Very-long-chain 3-oxoacyl-CoA reductase (IFA38) in Saccharomyces cerevisiae

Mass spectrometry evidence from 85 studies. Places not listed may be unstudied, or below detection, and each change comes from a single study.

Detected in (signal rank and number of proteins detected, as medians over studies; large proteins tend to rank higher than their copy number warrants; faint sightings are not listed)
- cultured cells — rank 970 of 3200 (70 studies, middle half 800 to 1300)
- meiotic cells — rank 1100 of 2600 (1 study)
- colonies — rank 1400 of 2500 (1 study)

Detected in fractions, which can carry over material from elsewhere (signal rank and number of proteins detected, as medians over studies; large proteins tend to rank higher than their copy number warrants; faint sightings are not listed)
- cultured cells, ER membranes, Rtn1 immunoisolation — rank 57 of 1600 (1 study)
- cultured cells, vacuolar membrane — rank 130 of 2600 (1 study)
- cultured cells, 6,000 g pellet — rank 240 of 4000 (1 study)
- cultured cells, carbonate-washed membranes — rank 220 of 2900 (1 study)
- cultured cells, 3,000 g pellet — rank 370 of 3900 (1 study)
- cultured cells, 1,000 g pellet — rank 390 of 3900 (1 study)
- cultured cells, 12,000 g pellet — rank 410 of 3600 (1 study)
- cultured cells, mitochondria — rank 380 of 2900 (4 studies, 240 to 790)
- cultured cells, vacuoles — rank 330 of 1200 (2 studies)
- cultured cells, insoluble fraction — rank 610 of 3000 (2 studies, 490 to 730)
- cultured cells, ER membranes, Elo3 immunoisolation — rank 520 of 2100 (1 study)
- cultured cells, crude membranes — rank 710 of 3500 (1 study)
- cultured cells, nucleus — rank 710 of 3400 (2 studies, 460 to 960)
- cultured cells, 24,000 g pellet — rank 920 of 3400 (1 study)

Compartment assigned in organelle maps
- endoplasmic reticulum — yeast cells

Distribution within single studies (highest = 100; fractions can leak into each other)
- fractions of cultured cells: ER membranes, Rtn1 immunoisolation 100, carbonate-washed membranes 20, crude membranes 7, whole 4
- fractions of cultured cells: 6,000 g pellet 100, 3,000 g pellet 84, 1,000 g pellet 73, 12,000 g pellet 48, down to 24,000 g pellet 14

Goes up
- Saccharomyces cerevisiae chemostat cultures at dilution rate 0.2 per hour | nitrogen limitation (C/N 30) vs carbon limitation | 1.9× (n=2)
- Saccharomyces cerevisiae chemostat cultures at dilution rate 0.2 per hour | nitrogen limitation (C/N 50) vs carbon limitation | 2.8× (n=2)
- Saccharomyces cerevisiae chemostat cultures at dilution rate 0.2 per hour | nitrogen limitation (C/N 115) vs carbon limitation | 2.8× (n=2)
- BY4741 yeast cells | NatA knockout vs wild type, both grown on glycerol | 1.9× (n=3)
- Saccharomyces cerevisiae cells | ethanol vs glucose as carbon source, wild type | 2.2× (n=4)

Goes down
- Saccharomyces cerevisiae cells | 42 °C for 60 min vs 25 °C, Hsf1-depleted Msn2/4-deleted cells | 2.6× (n=3)
- Saccharomyces cerevisiae cells | 37 °C for 60 min vs 25 °C, Hsf1-depleted Msn2/4-deleted cells | 2.5× (n=3)
- Saccharomyces cerevisiae cells | Hsf1 depletion with Msn2/Msn4 deletion vs wild type, at 37 °C for 60 min | 2.2× (n=3)
- clarified lysate of Saccharomyces cerevisiae BY4742 cells from log-phase culture | desiccated and rehydrated soluble fraction vs total lysate | 6.6× (n=3)

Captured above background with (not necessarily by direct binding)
- cobalt-affinity pull-downs from UV-irradiated Saccharomyces cerevisiae W303 cells | His-Hsc82 pull-down vs untagged strain pull-down | quantified only in His-Hsc82 WT (n=3)
- GFP-Trap pull-downs from baker's yeast cells | Pwp2-GFP pull-down vs GFP alone, both with empty vector | quantified only in Pwp2 ev (n=4)

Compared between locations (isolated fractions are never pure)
- high-speed sedimentation fractions of cross-linked lysate of Saccharomyces cerevisiae cells expressing Myc-tagged Tpk3 | pellet vs supernatant fraction, unstressed | 1.8× higher (n=3)
- Saccharomyces cerevisiae cells expressing Elo3 bait grown in SCD complete medium | Elo3-isolated ER membranes vs whole cell lysate | 28× higher (n=3)
- Saccharomyces cerevisiae cells expressing Rtn1 bait grown in SCD complete medium | Rtn1-isolated ER membranes vs whole cell lysate | 17× higher (n=3)